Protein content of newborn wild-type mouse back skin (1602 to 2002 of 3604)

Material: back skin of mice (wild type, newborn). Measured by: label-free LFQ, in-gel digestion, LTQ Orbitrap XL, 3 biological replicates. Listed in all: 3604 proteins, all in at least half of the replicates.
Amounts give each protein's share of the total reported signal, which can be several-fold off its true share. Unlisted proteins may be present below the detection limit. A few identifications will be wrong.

Maged2 (Melanoma-associated antigen D1): 47 ppm; Ap2s1 (AP-2 complex subunit sigma): 47 ppm; Tnpo3 (Transportin-3): 47 ppm; Rcn2 (Reticulocalbin-2): 47 ppm; Ankfy1 (Rabankyrin-5): 47 ppm; Ndufb7 (NADH dehydrogenase [ubiquinone] 1 beta subcomplex subunit 7): 47 ppm; Nefm (Neurofilament medium polypeptide): 47 ppm; Clca2: 47 ppm.
Bag6 (Large proline-rich protein BAG6): 47 ppm; Micos13 (MICOS complex subunit MIC13): 47 ppm; Vps29 (Vacuolar protein sorting-associated protein 29): 47 ppm; Mtnd4 (NADH-ubiquinone oxidoreductase chain 4): 47 ppm; Vps4a (Vacuolar protein sorting-associated protein 4A): 47 ppm, found in 2 of 3; Ryr1 (Ryanodine receptor 1): 47 ppm; Tyms (Thymidylate synthase): 46 ppm; Asns (Asparagine synthetase [glutamine-hydrolyzing]): 46 ppm.
Lamp1 (Lysosome-associated membrane glycoprotein 1): 46 ppm; Xrn2 (5'-3' exoribonuclease 2): 46 ppm; Psme3 (Proteasome activator complex subunit 3): 46 ppm; Dlg1 (Disks large homolog 1): 46 ppm; Septin8 (Septin-8): 46 ppm; Pea15 (Astrocytic phosphoprotein PEA-15): 46 ppm; Dazap1 (DAZ-associated protein 1): 46 ppm; Inhca (Inhibitor of carbonic anhydrase): 46 ppm.
Gnai3 (Guanine nucleotide-binding protein G(i) subunit alpha-3): 45 ppm; Clpp (ATP-dependent Clp protease proteolytic subunit, mitochondrial): 45 ppm; Lsm2 (U6 snRNA-associated Sm-like protein LSm2): 45 ppm; Vps25 (Vacuolar protein-sorting-associated protein 25): 45 ppm; Mccc1 (Methylcrotonoyl-CoA carboxylase subunit alpha, mitochondrial): 45 ppm; Rab25 (Ras-related protein Rab-25): 45 ppm; Dkc1 (H/ACA ribonucleoprotein complex subunit DKC1): 45 ppm; Mybph (Myosin-binding protein H): 45 ppm.
Klhl40 (Kelch-like protein 40): 45 ppm; Smarca4 (SWI/SNF-related matrix-associated actin-dependent regulator of chromatin subfamily A member 4): 45 ppm; Atad3a (ATPase family AAA domain-containing protein 3A): 45 ppm; Ufc1 (Ubiquitin-fold modifier-conjugating enzyme 1): 45 ppm; Pabpn1 (Polyadenylate-binding protein 2): 44 ppm; Tnni1 (Troponin I, slow skeletal muscle): 44 ppm; Abcf2 (ATP-binding cassette sub-family F member 2): 44 ppm; Kdm1a (Lysine-specific histone demethylase 1A): 44 ppm.
Vta1 (Vacuolar protein sorting-associated protein VTA1 homolog): 44 ppm; Lsm6 (U6 snRNA-associated Sm-like protein LSm6): 44 ppm; Ptrh2 (Peptidyl-tRNA hydrolase 2, mitochondrial): 44 ppm; Spcs2 (Signal peptidase complex subunit 2): 44 ppm; Col5a2 (Collagen alpha-2(V) chain): 44 ppm; Afg3l2 (Mitochondrial inner membrane m-AAA protease component AFG3L2): 44 ppm; Mmut (Methylmalonyl-CoA mutase, mitochondrial): 44 ppm; Cd34 (Hematopoietic progenitor cell antigen CD34): 44 ppm.
Hmgcs1 (Hydroxymethylglutaryl-CoA synthase, cytoplasmic): 44 ppm; Rbm39 (RNA-binding protein 39): 44 ppm; Lgalsl (Galectin-related protein): 44 ppm; Obscn (non-specific serine/threonine protein kinase): 43 ppm; Krt27 (Keratin, type I cytoskeletal 27): 43 ppm; Cask (Peripheral plasma membrane protein CASK): 43 ppm; Dctn3 (Dynactin subunit 3): 43 ppm; Ppp2r5d (Serine/threonine-protein phosphatase 2A 56 kDa regulatory subunit): 43 ppm.
Ca13 (Carbonic anhydrase 13): 43 ppm; Cpne3 (Copine-3): 43 ppm; Rpl39 (Large ribosomal subunit protein eL39): 43 ppm; Dis3 (Exosome complex exonuclease RRP44): 43 ppm; Eps8l1 (Epidermal growth factor receptor kinase substrate 8-like protein 1): 43 ppm; Lsm5 (U6 snRNA-associated Sm-like protein LSm5): 43 ppm; Bphl (Serine hydrolase BPHL): 43 ppm; Parva (Alpha-parvin): 43 ppm.
Dsg3 (Desmoglein-3): 43 ppm; Tnnt2 (Troponin T, cardiac muscle): 43 ppm; Nop2 (28S rRNA (cytosine-C(5))-methyltransferase): 43 ppm; Dnm1 (Dynamin-1): 43 ppm; Rpa1 (Replication protein A 70 kDa DNA-binding subunit): 43 ppm; Luc7l2 (Putative RNA-binding protein Luc7-like 2): 43 ppm; Cnot1 (CCR4-NOT transcription complex subunit 1): 42 ppm; Fhl3 (Four and a half LIM domains protein 3): 42 ppm.
Apoo (MICOS complex subunit Mic26): 42 ppm; Aimp2 (Aminoacyl tRNA synthase complex-interacting multifunctional protein 2): 42 ppm; Hint2 (Adenosine 5'-monophosphoramidase HINT2): 42 ppm; Ndufb3 (NADH dehydrogenase [ubiquinone] 1 beta subcomplex subunit 3): 42 ppm; Lamtor1 (Ragulator complex protein LAMTOR1): 42 ppm; Apeh (Acylamino-acid-releasing enzyme): 42 ppm; Pds5a (Sister chromatid cohesion protein PDS5 homolog A): 42 ppm; A0A087WQH8: 42 ppm.
Adprh (ADP-ribosylhydrolase ARH1): 42 ppm; Adi1 (Acireductone dioxygenase): 42 ppm; Qki (KH domain-containing RNA-binding protein QKI): 42 ppm; Uchl5 (Ubiquitin carboxyl-terminal hydrolase isozyme L5): 42 ppm; Stag2 (Cohesin subunit SA-2): 42 ppm; Gsdmc (Gasdermin-C): 42 ppm; Surf4 (Surfeit locus protein 4): 42 ppm; Sacm1l (Phosphatidylinositol-3-phosphatase SAC1): 42 ppm.
Lypla1 (Acyl-protein thioesterase 1): 42 ppm; Usp9x (Ubiquitin carboxyl-terminal hydrolase 9X): 42 ppm; Prkar2b (cAMP-dependent protein kinase type II-beta regulatory subunit): 42 ppm; Xdh (Xanthine dehydrogenase/oxidase): 42 ppm; Prps1 (Ribose-phosphate pyrophosphokinase 1): 42 ppm; Usp15 (Ubiquitin carboxyl-terminal hydrolase 15): 42 ppm; Pin1 (Peptidyl-prolyl cis-trans isomerase NIMA-interacting 1): 41 ppm; Glipr2 (Golgi-associated plant pathogenesis-related protein 1): 41 ppm.
Acan (Aggrecan core protein): 41 ppm; Hmox2 (Heme oxygenase 2): 41 ppm; Lamtor2 (Ragulator complex protein LAMTOR2): 41 ppm; Ube3a (Ubiquitin-protein ligase E3A): 41 ppm; Nudt5 (ADP-sugar pyrophosphatase): 41 ppm; Coro7 (Coronin-7): 41 ppm; Serping1 (Plasma protease C1 inhibitor): 41 ppm; Apoh (Beta-2-glycoprotein 1): 41 ppm.
Krtap13-20 (Keratin-associated protein): 41 ppm; Cops5 (COP9 signalosome complex subunit 5): 41 ppm; Lsm8 (U6 snRNA-associated Sm-like protein LSm8): 41 ppm; Gamt (Guanidinoacetate N-methyltransferase): 41 ppm; Hnrnph3 (Heterogeneous nuclear ribonucleoprotein H3): 41 ppm; Bcas2 (Pre-mRNA-splicing factor SPF27): 41 ppm; Ppih (Peptidyl-prolyl cis-trans isomerase H): 41 ppm; Stat1 (Signal transducer and activator of transcription 1): 41 ppm.
Sh3glb1 (Endophilin-B1): 41 ppm; Hook3 (Protein Hook homolog 3): 41 ppm; Naa50 (N-alpha-acetyltransferase 50): 41 ppm; Pdcd4 (Programmed cell death protein 4): 41 ppm; Lad1 (Ladinin-1): 40 ppm; Eea1 (Early endosome antigen 1): 40 ppm; Mri1 (Methylthioribose-1-phosphate isomerase): 40 ppm; Ddx47 (Probable ATP-dependent RNA helicase DDX47): 40 ppm.
Eif5 (Eukaryotic translation initiation factor 5): 40 ppm; Bag3 (BAG family molecular chaperone regulator 3): 40 ppm; Tial1 (Nucleolysin TIAR): 40 ppm; Ubl4a (Ubiquitin-like protein 4A): 40 ppm; Ndufa5 (NADH dehydrogenase [ubiquinone] 1 alpha subcomplex subunit 5): 40 ppm; Arap1 (Arf-GAP with Rho-GAP domain, ANK repeat and PH domain-containing protein 1): 40 ppm; Asah1 (Acid ceramidase): 40 ppm; Gps1 (COP9 signalosome complex subunit 1): 40 ppm.
Hagh (Hydroxyacylglutathione hydrolase, mitochondrial): 40 ppm; Sec11a (Signal peptidase complex catalytic subunit SEC11A): 40 ppm; Papss1 (Bifunctional 3'-phosphoadenosine 5'-phosphosulfate synthase 1): 40 ppm; Arfip1 (Arfaptin-1): 40 ppm; Rpl36a (Large ribosomal subunit protein eL42): 40 ppm; Dnajc9 (DnaJ homolog subfamily C member 9): 40 ppm; Cops6 (COP9 signalosome complex subunit 6): 39 ppm; Arl3 (ADP-ribosylation factor-like protein 3): 39 ppm.
Rptn (Repetin): 39 ppm; Fbln2 (Fibulin-2): 39 ppm; Aldh7a1 (Alpha-aminoadipic semialdehyde dehydrogenase): 39 ppm; Pgm2 (Phosphopentomutase): 39 ppm; Ngp (Neutrophilic granule protein): 39 ppm; Myo18a (Unconventional myosin-XVIIIa): 39 ppm; Lxn (Latexin): 39 ppm; Gsr (Glutathione reductase, mitochondrial): 39 ppm.
Itgav (Integrin alpha-V): 39 ppm; Gna11 (Guanine nucleotide-binding protein subunit alpha-11): 39 ppm; Maoa (Amine oxidase [flavin-containing] A): 39 ppm; Anxa3 (Annexin A3): 39 ppm; Cul5 (Cullin-5): 39 ppm; Nudt16l1 (Tudor-interacting repair regulator protein): 39 ppm; Arpc5l (Actin-related protein 2/3 complex subunit 5-like protein): 39 ppm; Rab8a (Ras-related protein Rab-8A): 39 ppm.
Nxf1 (Nuclear RNA export factor 1): 39 ppm; Ctsz (Cathepsin Z): 39 ppm; Myh14 (Myosin-14): 39 ppm; Emc2 (ER membrane protein complex subunit 2): 39 ppm; Lancl1 (Glutathione S-transferase LANCL1): 39 ppm; Wars1 (Tryptophan--tRNA ligase, cytoplasmic): 39 ppm; Rfc3 (Replication factor C subunit 3): 39 ppm; Scamp1 (Secretory carrier-associated membrane protein 1): 39 ppm.
Ddx46 (Probable ATP-dependent RNA helicase DDX46): 38 ppm; Ikbip (Inhibitor of nuclear factor kappa-B kinase-interacting protein): 38 ppm; Kgd4 (Alpha-ketoglutarate dehydrogenase component 4): 38 ppm; Memo1 (Protein MEMO1): 38 ppm; Polr2h (DNA-directed RNA polymerases I, II, and III subunit RPABC3): 38 ppm; Itgb4 (Integrin beta-4): 38 ppm; Plpbp (Pyridoxal phosphate homeostasis protein): 38 ppm; Cltb (Clathrin light chain B): 38 ppm.
Strn (Striatin): 38 ppm; Fen1 (Flap endonuclease 1): 38 ppm; Tln2 (Talin-2): 38 ppm; Mov10 (Putative helicase MOV-10): 38 ppm; Dcun1d1 (DCN1-like protein 1): 38 ppm; Hnrnpll (Heterogeneous nuclear ribonucleoprotein L-like): 38 ppm; P01654 (Ig kappa chain V-III region PC 2880/PC 1229): 38 ppm; Smarcc1 (SWI/SNF complex subunit SMARCC1): 38 ppm.
Golga2 (Golgin subfamily A member 2): 38 ppm; Tomm40 (Mitochondrial import receptor subunit TOM40 homolog): 38 ppm; Dab2 (Disabled homolog 2): 38 ppm; Comt (Catechol O-methyltransferase): 38 ppm; Chchd2 (Coiled-coil-helix-coiled-coil-helix domain-containing protein 2): 38 ppm; Acbd3 (Golgi resident protein GCP60): 38 ppm; Stim1 (Stromal interaction molecule 1): 38 ppm; Rab3d (Ras-related protein Rab-3D): 38 ppm.
Rer1 (Protein RER1): 37 ppm; Nolc1 (Nucleolar and coiled-body phosphoprotein 1): 37 ppm; Plod2 (Procollagen-lysine,2-oxoglutarate 5-dioxygenase 2): 37 ppm; F2 (Prothrombin): 37 ppm; Mtnd5 (NADH-ubiquinone oxidoreductase chain 5): 37 ppm; Ndufa4l2 (NADH dehydrogenase [ubiquinone] 1 alpha subcomplex subunit 4-like 2): 37 ppm; Bax (Apoptosis regulator BAX): 37 ppm; Gga1 (ADP-ribosylation factor-binding protein GGA1): 37 ppm.
Ppp1cc (Serine/threonine-protein phosphatase PP1-gamma catalytic subunit): 37 ppm; Akr7a2 (Aflatoxin B1 aldehyde reductase member 2): 37 ppm; Nup107 (Nuclear pore complex protein Nup107): 37 ppm; Pbdc1 (Protein PBDC1): 37 ppm; Ddx42 (ATP-dependent RNA helicase DDX42): 37 ppm; Myo6 (Unconventional myosin-VI): 37 ppm; Arl1 (ADP-ribosylation factor-like protein 1): 37 ppm; Lgmn (Legumain): 37 ppm.
Prrc1 (Protein PRRC1): 37 ppm; Agt (Angiotensinogen): 37 ppm; Actr1b (Beta-centractin): 36 ppm; Get3 (ATPase GET3): 36 ppm; Snx6 (Sorting nexin-6): 36 ppm; Ube2d3 (Ubiquitin-conjugating enzyme E2 D3): 36 ppm; Synpo2 (Synaptopodin-2): 36 ppm; Dhrs4 (Dehydrogenase/reductase SDR family member 4): 36 ppm.
Dbt (Lipoamide acyltransferase component of branched-chain alpha-keto acid dehydrogenase complex, mitochondrial): 36 ppm; Ndufs5 (NADH dehydrogenase [ubiquinone] iron-sulfur protein 5): 36 ppm; Fah (Fumarylacetoacetase): 36 ppm; Pdcd5 (Programmed cell death protein 5): 36 ppm; Gpx4 (Phospholipid hydroperoxide glutathione peroxidase GPX4): 36 ppm; Coq6 (Ubiquinone biosynthesis monooxygenase COQ6, mitochondrial): 36 ppm; Ubr4 (E3 ubiquitin-protein ligase UBR4): 36 ppm; Cdh13 (Cadherin-13): 36 ppm.
Nomo1 (BOS complex subunit NOMO1): 36 ppm; Umps (Uridine 5'-monophosphate synthase): 36 ppm; Abcd3 (ATP-binding cassette sub-family D member 3): 36 ppm; Kank2 (KN motif and ankyrin repeat domain-containing protein 2): 36 ppm; Ddi2 (Protein DDI1 homolog 2): 35 ppm; Enah (Protein enabled homolog): 35 ppm; Acsf2 (Medium-chain acyl-CoA ligase ACSF2, mitochondrial): 35 ppm; Dek (Protein DEK): 35 ppm.
Mydgf (Myeloid-derived growth factor): 35 ppm; Ubqln2 (Ubiquilin-2): 35 ppm; Fam114a1 (Protein Noxp20): 35 ppm; Rap1gds1 (Rap1 GTPase-GDP dissociation stimulator 1): 35 ppm; Epb41l3 (Band 4.1-like protein 3): 35 ppm; Klk7 (Kallikrein-7): 35 ppm; Hdac1 (Histone deacetylase 1): 35 ppm; Rtn3 (Reticulon-3): 35 ppm.
Map2k4 (Dual specificity mitogen-activated protein kinase kinase 4): 35 ppm; Tacstd2 (Tumor-associated calcium signal transducer 2): 35 ppm; Xpot (Exportin-T): 35 ppm; Mgst3 (Glutathione S-transferase 3, mitochondrial): 35 ppm; Rab27b (Ras-related protein Rab-27B): 35 ppm; P3h3 (Prolyl 3-hydroxylase 3): 35 ppm; Cnn2 (Calponin-2): 35 ppm; Cst3 (Cystatin-C): 35 ppm.
Cenpv (Centromere protein V): 35 ppm; Sap18 (Histone deacetylase complex subunit SAP18): 35 ppm; Stx4 (Syntaxin-4): 35 ppm; Svil (Supervillin): 34 ppm; Serpina6 (Corticosteroid-binding globulin): 34 ppm; Pecam1 (Platelet endothelial cell adhesion molecule): 34 ppm; Camk2d (Calcium/calmodulin-dependent protein kinase type II subunit delta): 34 ppm; Tsfm (Elongation factor Ts, mitochondrial): 34 ppm.
Rala (Ras-related protein Ral-A): 34 ppm; Rock2 (Rho-associated protein kinase 2): 34 ppm; Slk (STE20-like serine/threonine-protein kinase): 34 ppm; Ap1m1 (AP-1 complex subunit mu-1): 34 ppm; Pxdn (Peroxidasin homolog): 34 ppm; Sf3b6 (Splicing factor 3B subunit 6): 34 ppm; Gng5 (Guanine nucleotide-binding protein G(I)/G(S)/G(O) subunit gamma-5): 34 ppm; Sec24b (SEC24 homolog B, COPII coat complex component): 34 ppm.
Pspc1 (Paraspeckle component 1): 34 ppm; Cpped1 (Serine/threonine-protein phosphatase CPPED1): 34 ppm; Kpna3 (Importin subunit alpha-4): 34 ppm; Ctnna2 (Catenin alpha-2): 34 ppm, found in 2 of 3; Ecpas (Proteasome adapter and scaffold protein ECM29): 34 ppm; Baz1b (Tyrosine-protein kinase BAZ1B): 34 ppm; Rdh11 (Retinol dehydrogenase 11): 34 ppm; Krt75 (Keratin, type II cytoskeletal 75): 34 ppm.
Srp54 (Signal recognition particle subunit SRP54): 34 ppm; Map1b (Microtubule-associated protein 1B): 34 ppm; Ndufc2 (NADH dehydrogenase [ubiquinone] 1 subunit C2): 34 ppm; Cd2ap (CD2-associated protein): 34 ppm; Atp5if1 (ATPase inhibitor, mitochondrial): 34 ppm; Clip1 (CAP-Gly domain-containing linker protein 1): 33 ppm; Acyp1 (Acylphosphatase-1): 33 ppm; Rab5b (Ras-related protein Rab-5B): 33 ppm.
Hnrnph2 (Heterogeneous nuclear ribonucleoprotein H2): 33 ppm; Rab8b (Ras-related protein Rab-8B): 33 ppm; Gatad2b (Transcriptional repressor p66-beta): 33 ppm; Pdap1 (28 kDa heat- and acid-stable phosphoprotein): 33 ppm; Dpy30 (Protein dpy-30 homolog): 33 ppm; Trex2 (Three prime repair exonuclease 2): 33 ppm; Vps26a (Vacuolar protein sorting-associated protein 26A): 33 ppm; Itih1 (Inter-alpha-trypsin inhibitor heavy chain H1): 33 ppm.
Vps26b (Vacuolar protein sorting-associated protein 26B): 33 ppm; Clec3b (Tetranectin): 33 ppm; Eif3j1/Eif3j2 (Eukaryotic translation initiation factor 3 subunit J-A): 33 ppm; Sec13 (Protein SEC13 homolog): 33 ppm; Osbp (Oxysterol-binding protein 1): 33 ppm; Dock1 (Dedicator of cytokinesis protein 1): 33 ppm; Cstdc4 (Cystatin domain containing 4): 33 ppm; Srpk2 (SRSF protein kinase 2): 33 ppm.
Lsm3 (U6 snRNA-associated Sm-like protein LSm3): 33 ppm; Serpina12 (Serpin A12): 33 ppm; Nefl (Neurofilament light polypeptide): 33 ppm; Cstf3 (Cleavage stimulation factor subunit 3): 33 ppm; Mpc1 (Mitochondrial pyruvate carrier 1): 33 ppm; Plcd1 (1-phosphatidylinositol 4,5-bisphosphate phosphodiesterase delta-1): 33 ppm; Gpam (Glycerol-3-phosphate acyltransferase 1, mitochondrial): 32 ppm; Macf1 (Microtubule-actin crosslinking factor 1): 32 ppm.
Usp10 (Ubiquitin carboxyl-terminal hydrolase 10): 32 ppm; Osbpl1a (Oxysterol-binding protein-related protein 1): 32 ppm; Itga5 (Integrin alpha-5): 32 ppm; Gng2 (Guanine nucleotide-binding protein G(I)/G(S)/G(O) subunit gamma-2): 32 ppm; Tmx1 (Thioredoxin-related transmembrane protein 1): 32 ppm; Ndufs7 (NADH dehydrogenase [ubiquinone] iron-sulfur protein 7, mitochondrial): 32 ppm; Flii (Protein flightless-1 homolog): 32 ppm; Bicd2 (Protein bicaudal D homolog 2): 32 ppm.
Ppp3ca (Protein phosphatase 3 catalytic subunit alpha): 32 ppm; Pacsin2 (Protein kinase C and casein kinase substrate in neurons protein 2): 32 ppm; Btf3l4 (Transcription factor BTF3 homolog 4): 32 ppm; Pdhx (Pyruvate dehydrogenase protein X component, mitochondrial): 32 ppm; Npm3 (Nucleoplasmin-3): 31 ppm; Dnajb11 (DnaJ homolog subfamily B member 11): 31 ppm; Cd81 (CD81 antigen): 31 ppm; Cpne1 (Copine-1): 31 ppm.
Ociad1 (OCIA domain-containing protein 1): 31 ppm; Urod (Uroporphyrinogen decarboxylase): 31 ppm; Susd2 (Sushi domain-containing protein 2): 31 ppm; Mrc2 (C-type mannose receptor 2): 31 ppm; Itih4 (Inter alpha-trypsin inhibitor, heavy chain 4): 31 ppm; Hmgb3 (High mobility group protein B3): 31 ppm; Pelp1 (Proline-, glutamic acid- and leucine-rich protein 1): 31 ppm; Eif4a2 (Eukaryotic initiation factor 4A-II): 31 ppm.
Qsox1 (Sulfhydryl oxidase 1): 31 ppm; Fmr1 (Fragile X messenger ribonucleoprotein 1): 31 ppm; Rad21 (Double-strand-break repair protein rad21 homolog): 31 ppm; Dync1li2 (Cytoplasmic dynein 1 light intermediate chain 2): 31 ppm; Dnmt1 (DNA (cytosine-5)-methyltransferase 1): 31 ppm; Psmd9 (26S proteasome non-ATPase regulatory subunit 9): 31 ppm; Eci2 (Enoyl-CoA delta isomerase 2): 31 ppm; Ppm1a (Protein phosphatase 1A): 31 ppm.
Gtpbp1 (GTP-binding protein 1): 31 ppm; Cdv3 (Protein CDV3): 31 ppm; Ces1c (Carboxylesterase 1C): 30 ppm; Synpo2l (Synaptopodin 2-like protein): 30 ppm; Diaph1 (Protein diaphanous homolog 1): 30 ppm; Atp2b1 (Plasma membrane calcium-transporting ATPase 1): 30 ppm; Atp1b3 (Sodium/potassium-transporting ATPase subunit beta-3): 30 ppm; Psmg1 (Proteasome assembly chaperone 1): 30 ppm.
Usp4 (Ubiquitin carboxyl-terminal hydrolase 4): 30 ppm; Stat5a (Signal transducer and activator of transcription 5A): 30 ppm; Cops7b (COP9 signalosome complex subunit 7b): 30 ppm; Dnmt3a (DNA (cytosine-5)-methyltransferase 3A): 30 ppm; Bag1 (BAG family molecular chaperone regulator 1): 30 ppm; Sumf2 (Inactive C-alpha-formylglycine-generating enzyme 2): 30 ppm; Dusp3 (Dual specificity protein phosphatase 3): 30 ppm; Appl1 (DCC-interacting protein 13-alpha): 30 ppm.
Mbd3 (Methyl-CpG-binding domain protein 3): 30 ppm; Tmx3 (Protein disulfide-isomerase TMX3): 30 ppm; Ebp (3-beta-hydroxysteroid-Delta(8),Delta(7)-isomerase): 30 ppm; Magt1 (Dolichyl-diphosphooligosaccharide--protein glycosyltransferase subunit MAGT1): 30 ppm; Arl6ip5 (PRA1 family protein 3): 30 ppm; Cwc15 (Spliceosome-associated protein CWC15 homolog): 30 ppm; Arhgef2 (Rho guanine nucleotide exchange factor 2): 30 ppm; Fbln5 (Fibulin-5): 30 ppm.
Acap2 (Arf-GAP with coiled-coil, ANK repeat and PH domain-containing protein 2): 30 ppm; Pccb (Propionyl-CoA carboxylase beta chain, mitochondrial): 30 ppm; Itpr3 (Inositol 1,4,5-trisphosphate-gated calcium channel ITPR3): 30 ppm; Kplce (KPRP N-terminal and LCE C-terminal like protein): 30 ppm; Glrx5 (Glutaredoxin-related protein 5, mitochondrial): 30 ppm; Ints3 (Integrator complex subunit 3): 30 ppm; Rsl1d1 (Ribosomal L1 domain-containing protein 1): 30 ppm; Gmppb (Mannose-1-phosphate guanylyltransferase catalytic subunit beta): 30 ppm.
Eif2b1 (Translation initiation factor eIF2B subunit alpha): 30 ppm; Snrpc (U1 small nuclear ribonucleoprotein C): 30 ppm; Grcc10 (Protein C10): 30 ppm; Polr2c (DNA-directed RNA polymerase II subunit RPB3): 30 ppm; Aebp1 (Adipocyte enhancer-binding protein 1): 30 ppm; Pura (Transcriptional activator protein Pur-alpha): 30 ppm; Ncbp1 (Nuclear cap-binding protein subunit 1): 29 ppm; Macrod1 (ADP-ribose glycohydrolase MACROD1): 29 ppm.
Srp14 (Signal recognition particle 14 kDa protein): 29 ppm; Cisd2 (CDGSH iron-sulfur domain-containing protein 2): 29 ppm; Nat10 (RNA cytidine acetyltransferase): 29 ppm; Nsdhl (Sterol-4-alpha-carboxylate 3-dehydrogenase, decarboxylating): 29 ppm; Golgb1 (Golgin B1): 29 ppm; Sptb (Spectrin beta chain, erythrocytic): 29 ppm; Nudcd2 (NudC domain-containing protein 2): 29 ppm; Tomm20 (Mitochondrial import receptor subunit TOM20 homolog): 29 ppm.
Gbe1 (1,4-alpha-glucan-branching enzyme): 29 ppm; Nenf (Neudesin): 29 ppm; Clybl (Citramalyl-CoA lyase, mitochondrial): 29 ppm; Atp1b4 (Protein ATP1B4): 29 ppm; Pfn2 (Profilin-2): 29 ppm; Fkbp2 (Peptidyl-prolyl cis-trans isomerase FKBP2): 29 ppm; S100a9 (Protein S100-A9): 29 ppm; Mpc2 (Mitochondrial pyruvate carrier 2): 29 ppm.
Homer3 (Homer protein homolog 3): 29 ppm; Hrc (Histidine rich calcium binding protein): 29 ppm; Ahcyl2 (Putative adenosylhomocysteinase 3): 29 ppm; M6pr (Cation-dependent mannose-6-phosphate receptor): 29 ppm; Islr (Immunoglobulin superfamily containing leucine-rich repeat protein): 29 ppm; Map2k2 (Dual specificity mitogen-activated protein kinase kinase 2): 29 ppm; Carhsp1 (Calcium-regulated heat stable protein 1): 29 ppm; Ermp1 (Endoplasmic reticulum metallopeptidase 1): 29 ppm.
Eps15l1 (Epidermal growth factor receptor substrate 15-like 1): 29 ppm; Lin7c (Protein lin-7 homolog C): 29 ppm; Aqr (RNA helicase aquarius): 29 ppm; Czib (CXXC motif containing zinc binding protein): 29 ppm; Ppp1r13l (RelA-associated inhibitor): 29 ppm; Samm50 (Sorting and assembly machinery component 50 homolog): 28 ppm; Ptgs1 (Prostaglandin G/H synthase 1): 28 ppm; Ubxn1 (UBX domain-containing protein 1): 28 ppm.
Cox7a1 (Cytochrome c oxidase subunit 7A1, mitochondrial): 28 ppm.